## EXOC2 (Exocyst complex component 2) in Bos taurus

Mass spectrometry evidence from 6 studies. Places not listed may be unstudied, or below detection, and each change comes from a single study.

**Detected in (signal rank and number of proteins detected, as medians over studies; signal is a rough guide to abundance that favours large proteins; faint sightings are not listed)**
  arcuate nucleus | rank 1400 of 4300 (1 study)
  kidney | rank 1900 of 5200 (1 study)
  granulosa cells | rank 1800 of 4100 (1 study)
  myoblasts | rank 2500 of 4800 (1 study)
  anterior pituitary | rank 2200 of 3800 (1 study)
  MDBK cells (Bos taurus with Caprine alphaherpesvirus 1) | rank 2200 of 3100 (1 study)